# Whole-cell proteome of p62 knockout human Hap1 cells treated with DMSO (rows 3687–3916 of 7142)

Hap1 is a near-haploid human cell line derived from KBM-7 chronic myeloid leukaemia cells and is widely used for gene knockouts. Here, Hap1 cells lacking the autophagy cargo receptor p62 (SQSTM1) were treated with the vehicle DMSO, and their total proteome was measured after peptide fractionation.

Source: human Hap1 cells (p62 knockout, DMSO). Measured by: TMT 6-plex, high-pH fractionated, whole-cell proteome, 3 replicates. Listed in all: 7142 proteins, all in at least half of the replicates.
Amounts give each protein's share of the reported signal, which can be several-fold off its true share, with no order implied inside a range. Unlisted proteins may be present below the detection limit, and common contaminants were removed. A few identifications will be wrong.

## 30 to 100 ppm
Gene,Accession,Description
AAK1,Q2M2I8,AP2-associated protein kinase 1
AAMP,Q13685,Angio-associated migratory cell protein
ADAM15,Q13444,Disintegrin and metalloproteinase domain-containing protein 15
AFG2B,Q9BVQ7,ATPase family gene 2 protein homolog B
AKAP17A,Q02040,A-kinase anchor protein 17A
ALDH16A1,Q8IZ83,Aldehyde dehydrogenase family 16 member A1
ALKBH5,Q6P6C2,RNA demethylase ALKBH5
ARHGAP1,Q07960,Rho GTPase-activating protein 1
ARHGAP21,Q5T5U3,Rho GTPase-activating protein 21
ARID3A,Q99856,AT-rich interactive domain-containing protein 3A
ARL6IP4,Q66PJ3,ADP-ribosylation factor-like protein 6-interacting protein 4
ARL6IP5,O75915,PRA1 family protein 3
ARL8B,Q9NVJ2,ADP-ribosylation factor-like protein 8B
ASCC2,Q9H1I8,Activating signal cointegrator 1 complex subunit 2
ATG3,Q9NT62,Ubiquitin-like-conjugating enzyme ATG3
AURKB,Q96GD4,Aurora kinase B
BABAM1,Q9NWV8,BRISC and BRCA1-A complex member 1
BCAP29,Q9UHQ4,B-cell receptor-associated protein 29
BCKDHA,P12694,"2-oxoisovalerate dehydrogenase subunit alpha, mitochondrial"
BRK1,Q8WUW1,Protein BRICK1
BST2,Q10589,Bone marrow stromal antigen 2
BTAF1,O14981,TATA-binding protein-associated factor 172
C15orf39,Q6ZRI6,Uncharacterized protein C15orf39
C15orf40,Q8WUR7,UPF0235 protein C15orf40
C17orf75,Q9HAS0,Protein Njmu-R1
C5orf22,Q49AR2,UPF0489 protein C5orf22
CADM4,Q8NFZ8,Cell adhesion molecule 4
CANT1,Q8WVQ1,Soluble calcium-activated nucleotidase 1
CARNMT1,Q8N4J0,Carnosine N-methyltransferase
CCNY,Q8ND76,Cyclin-Y
CD2BP2,O95400,CD2 antigen cytoplasmic tail-binding protein 2
CD99L2,Q8TCZ2,CD99 antigen-like protein 2
CDKN2AIPNL,Q96HQ2,CDKN2AIP N-terminal-like protein
CENPB,P07199,Major centromere autoantigen B
CENPQ,Q7L2Z9,Centromere protein Q
CEP97,Q8IW35,Centrosomal protein of 97 kDa
CEPT1,Q9Y6K0,Choline/ethanolaminephosphotransferase 1
CHCHD4,Q8N4Q1,Mitochondrial intermembrane space import and assembly protein 40
CHRAC1,Q9NRG0,Chromatin accessibility complex protein 1
CHST14,Q8NCH0,Carbohydrate sulfotransferase 14
CISD1,Q9NZ45,CDGSH iron-sulfur domain-containing protein 1
CIZ1,Q9ULV3,Cip1-interacting zinc finger protein
CLASRP,Q8N2M8,CLK4-associating serine/arginine rich protein
CLCN7,P51798,H(+)/Cl(-) exchange transporter 7
CMC4,P56277,Cx9C motif-containing protein 4
CPNE2,Q96FN4,Copine-2
CRLF3,Q8IUI8,Cytokine receptor-like factor 3
CTSC,P53634,Dipeptidyl peptidase 1
CUSTOS,Q96C57,Protein CUSTOS
CUTA,O60888,Protein CutA
CXXC1,Q9P0U4,CXXC-type zinc finger protein 1
DCTN3,O75935,Dynactin subunit 3
DDX11L8,A8MPP1,Putative ATP-dependent DNA helicase DDX11-like protein 8
DGCR8,Q8WYQ5,Microprocessor complex subunit DGCR8
DHRS7B,Q6IAN0,Dehydrogenase/reductase SDR family member 7B
DHX33,Q9H6R0,ATP-dependent RNA helicase DHX33
DNAJC25,Q9H1X3,DnaJ homolog subfamily C member 25
DPCD,Q9BVM2,Protein DPCD
DPY30,Q9C005,Protein dpy-30 homolog
DYNLRB1,Q9NP97,Dynein light chain roadblock-type 1
EFHD1,Q9BUP0,EF-hand domain-containing protein D1
EGLN1,Q9GZT9,Egl nine homolog 1
EIF2AK4,Q9P2K8,eIF-2-alpha kinase GCN2
EMC4,Q5J8M3,ER membrane protein complex subunit 4
ENDOD1,O94919,Endonuclease domain-containing 1 protein
ENOPH1,Q9UHY7,Enolase-phosphatase E1
ERGIC2,Q96RQ1,Endoplasmic reticulum-Golgi intermediate compartment protein 2
EXOC1,Q9NV70,Exocyst complex component 1
EXOC3,O60645,Exocyst complex component 3
EYA3,Q99504,Protein phosphatase EYA3
FAM76B,Q5HYJ3,Protein FAM76B
FIS1,Q9Y3D6,Mitochondrial fission 1 protein
FKBP11,Q9NYL4,Peptidyl-prolyl cis-trans isomerase FKBP11
FTH1,P02794,Ferritin heavy chain
FUNDC2,Q9BWH2,FUN14 domain-containing protein 2
GHDC,Q8N2G8,GH3 domain-containing protein
GLTP,Q9NZD2,Glycolipid transfer protein
GNA11,P29992,Guanine nucleotide-binding protein subunit alpha-11
GNB1L,Q9BYB4,Guanine nucleotide-binding protein subunit beta-like protein 1
GNG12,Q9UBI6,Guanine nucleotide-binding protein G(I)/G(S)/G(O) subunit gamma-12
GPT2,Q8TD30,Alanine aminotransferase 2
GRAMD1A,Q96CP6,Protein Aster-A
GRB10,Q13322,Growth factor receptor-bound protein 10
GSK3A,P49840,Glycogen synthase kinase-3 alpha
HMGXB4,Q9UGU5,HMG domain-containing protein 4
HOMER2,Q9NSB8,Homer protein homolog 2
HOXA13,P31271,Homeobox protein Hox-A13
IMP4,Q96G21,U3 small nucleolar ribonucleoprotein protein IMP4
INTS4,Q96HW7,Integrator complex subunit 4
IRF3,Q14653,Interferon regulatory factor 3
ISCA1,Q9BUE6,"Iron-sulfur cluster assembly 1 homolog, mitochondrial"
ITGB5,P18084,Integrin beta-5
ITPRIP,Q8IWB1,"Inositol 1,4,5-trisphosphate receptor-interacting protein"
JAG2,Q9Y219,Protein jagged-2
JAGN1,Q8N5M9,Protein jagunal homolog 1
KANK1,Q14678,KN motif and ankyrin repeat domain-containing protein 1
KAT7,O95251,Histone acetyltransferase KAT7
KDSR,Q06136,3-ketodihydrosphingosine reductase
KLC4,Q9NSK0,Kinesin light chain 4
LAMP2,P13473,Lysosome-associated membrane glycoprotein 2
LENG8,Q96PV6,Leukocyte receptor cluster member 8
LIN54,Q6MZP7,Protein lin-54 homolog
LMTK2,Q8IWU2,Serine/threonine-protein kinase LMTK2
LYRM4,Q9HD34,LYR motif-containing protein 4
MAN2B1,O00754,Lysosomal alpha-mannosidase
MAP1LC3B/MAP1LC3B2/MAP1LC3A,Q9GZQ8,Microtubule-associated protein 1 light chain 3 beta
MBLAC2,Q68D91,Acyl-coenzyme A thioesterase MBLAC2
MCRIP1,C9JLW8,Mapk-regulated corepressor-interacting protein 1
MED14,O60244,Mediator of RNA polymerase II transcription subunit 14
MED23,Q9ULK4,Mediator of RNA polymerase II transcription subunit 23
MET,P08581,Hepatocyte growth factor receptor
MFSD10,Q14728,Major facilitator superfamily domain-containing protein 10
MIEN1,Q9BRT3,Migration and invasion enhancer 1
MINPP1,Q9UNW1,Multiple inositol polyphosphate phosphatase 1
MORC2,Q9Y6X9,ATPase MORC2
MPC2,O95563,Mitochondrial pyruvate carrier 2
MPG,P29372,DNA-3-methyladenine glycosylase
MRPL41,Q8IXM3,Large ribosomal subunit protein mL41
MRPL46,Q9H2W6,Large ribosomal subunit protein mL46
MRPL58,Q14197,Large ribosomal subunit protein mL62
MRPS16,Q9Y3D3,Small ribosomal subunit protein bS16m
MT-ATP8,P03928,ATP synthase F(0) complex subunit 8
MTERF3,Q96E29,"Transcription termination factor 3, mitochondrial"
MTF2,Q9Y483,Metal-response element-binding transcription factor 2
MYO1E,Q12965,Unconventional myosin-Ie
NADK2,Q4G0N4,"NAD kinase 2, mitochondrial"
NCOA7,Q8NI08,Nuclear receptor coactivator 7
NDUFA12,Q9UI09,NADH dehydrogenase [ubiquinone] 1 alpha subcomplex subunit 12
NDUFA3,O95167,NADH dehydrogenase [ubiquinone] 1 alpha subcomplex subunit 3
NDUFA5,Q16718,NADH dehydrogenase [ubiquinone] 1 alpha subcomplex subunit 5
NDUFB7,P17568,NADH dehydrogenase [ubiquinone] 1 beta subcomplex subunit 7
NDUFC2/NDUFC2-KCTD14,O95298,NADH dehydrogenase [ubiquinone] 1 subunit C2
NDUFS5,O43920,NADH dehydrogenase [ubiquinone] iron-sulfur protein 5
NECAP1,Q8NC96,Adaptin ear-binding coat-associated protein 1
NFS1,Q9Y697,Cysteine desulfurase
NIF3L1,Q9GZT8,NIF3-like protein 1
NIPSNAP2,O75323,Protein NipSnap homolog 2
NOC4L,Q9BVI4,Nucleolar complex protein 4 homolog
NR2F2,P24468,COUP transcription factor 2
NSMCE3,Q96MG7,Non-structural maintenance of chromosomes element 3 homolog
NUDCD3,Q8IVD9,NudC domain-containing protein 3
NUP42,O15504,Nucleoporin NUP42
OBI1,Q5W0B1,ORC ubiquitin ligase 1
OTULIN,Q96BN8,Ubiquitin thioesterase otulin
PAK4,O96013,Serine/threonine-protein kinase PAK 4
PALS1,Q8N3R9,Protein PALS1
PARP14,Q460N5,Protein mono-ADP-ribosyltransferase PARP14
PCYT2,Q99447,Ethanolamine-phosphate cytidylyltransferase
PGGT1B,P53609,Geranylgeranyl transferase type-1 subunit beta
PIGA,P37287,Phosphatidylinositol N-acetylglucosaminyltransferase subunit A
PMS1,P54277,PMS1 protein homolog 1
POLR2H,P52434,"DNA-directed RNA polymerases I, II, and III subunit RPABC3"
POLR3E,Q9NVU0,DNA-directed RNA polymerase III subunit RPC5
POU5F1/POU5F1B,Q01860,"POU domain, class 5, transcription factor 1"
PPP1CB,P62140,Serine/threonine-protein phosphatase PP1-beta catalytic subunit
PRCP,P42785,Lysosomal Pro-X carboxypeptidase
PRELID1,Q9Y255,"PRELI domain-containing protein 1, mitochondrial"
PRPF18,Q99633,Pre-mRNA-splicing factor 18
PRPF39,Q86UA1,Pre-mRNA-processing factor 39
PTGR2,Q8N8N7,Prostaglandin reductase 2
PTMS,P20962,Parathymosin
PTPRK,Q15262,Receptor-type tyrosine-protein phosphatase kappa
PTTG1IP,P53801,Pituitary tumor-transforming gene 1 protein-interacting protein
RABL3,Q5HYI8,Rab-like protein 3
RAD18,Q9NS91,E3 ubiquitin-protein ligase RAD18
RCOR2,Q8IZ40,REST corepressor 2
RDH13,Q8NBN7,Retinol dehydrogenase 13
REEP2,Q9BRK0,Receptor expression-enhancing protein 2
RELA,Q04206,Transcription factor p65
RGS10,O43665,Regulator of G-protein signaling 10
RHOC,P08134,Rho-related GTP-binding protein RhoC
RNF13,O43567,E3 ubiquitin-protein ligase RNF13
RNF167,Q9H6Y7,E3 ubiquitin-protein ligase RNF167
RNF213,Q63HN8,E3 ubiquitin-protein ligase RNF213
RNF25,Q96BH1,E3 ubiquitin-protein ligase RNF25
RPL22L1,Q6P5R6,Ribosomal protein eL22-like
RPP30,P78346,Ribonuclease P protein subunit p30
RSL24D1,Q9UHA3,Probable ribosome biogenesis protein RLP24
SCO1,O75880,"Protein SCO1 homolog, mitochondrial"
SCPEP1,Q9HB40,Retinoid-inducible serine carboxypeptidase
SELENOO,Q9BVL4,"Protein adenylyltransferase SelO, mitochondrial"
SELENOT,P62341,Thioredoxin reductase-like selenoprotein T
SENP6,Q9GZR1,Sentrin-specific protease 6
SFXN4,Q6P4A7,Sideroflexin-4
SH3GLB1,Q9Y371,Endophilin-B1
SLC25A33,Q9BSK2,Solute carrier family 25 member 33
SLC35F6,Q8N357,Solute carrier family 35 member F6
SLC38A1,Q9H2H9,Sodium-coupled neutral amino acid symporter 1
SLC5A3,P53794,Sodium/myo-inositol cotransporter
SMG8,Q8ND04,Nonsense-mediated mRNA decay factor SMG8
SP3,Q02447,Transcription factor Sp3
SPINT1,O43278,Kunitz-type protease inhibitor 1
SRP19,P09132,Signal recognition particle 19 kDa protein
STAG1,Q8WVM7,Cohesin subunit SA-1
STAMBP,O95630,STAM-binding protein
STK38L,Q9Y2H1,Serine/threonine-protein kinase 38-like
STRIP1,Q5VSL9,Striatin-interacting protein 1
SUMF2,Q8NBJ7,Inactive C-alpha-formylglycine-generating enzyme 2
TAB1,Q15750,TGF-beta-activated kinase 1 and MAP3K7-binding protein 1
TACC2,O95359,Transforming acidic coiled-coil-containing protein 2
TADA3,O75528,Transcriptional adapter 3
TAF6,P49848,Transcription initiation factor TFIID subunit 6
TBC1D5,Q92609,TBC1 domain family member 5
TENT4B,Q8NDF8,Terminal nucleotidyltransferase 4B
TGS1,Q96RS0,Trimethylguanosine synthase
TIMM29,Q9BSF4,Mitochondrial import inner membrane translocase subunit Tim29
TIMM8B,Q9Y5J9,Mitochondrial import inner membrane translocase subunit Tim8 B
TLE3,Q04726,Transducin-like enhancer protein 3
TMEM109,Q9BVC6,Voltage-gated monoatomic cation channel TMEM109
TMEM115,Q12893,Transmembrane protein 115
TMEM205,Q6UW68,Transmembrane protein 205
TMEM223,A0PJW6,Transmembrane protein 223
TMEM245,Q9H330,Transmembrane protein 245
TMEM38B,Q9NVV0,Trimeric intracellular cation channel type B
TMEM65,Q6PI78,Transmembrane protein 65
TMSB10,P63313,Thymosin beta-10
TOM1,O60784,Target of Myb1 membrane trafficking protein
TOMM20,Q15388,Mitochondrial import receptor subunit TOM20 homolog
TRABD,Q9H4I3,TraB domain-containing protein
TSPO,P30536,Translocator protein
TUBB4A,P04350,Tubulin beta-4A chain
TUBGCP4,Q9UGJ1,Gamma-tubulin complex component 4
VPS28,Q9UK41,Vacuolar protein sorting-associated protein 28 homolog
WAC,Q9BTA9,WW domain-containing adapter protein with coiled-coil
WASHC3,Q9Y3C0,WASH complex subunit 3
WDR6,Q9NNW5,tRNA (34-2'-O)-methyltransferase regulator WDR6
YRDC,Q86U90,Threonylcarbamoyl-AMP synthase
ZC3HAV1L,Q96H79,Zinc finger CCCH-type antiviral protein 1-like
ZC4H2,Q9NQZ6,Zinc finger C4H2 domain-containing protein
ZNF706,Q9Y5V0,Zinc finger protein 706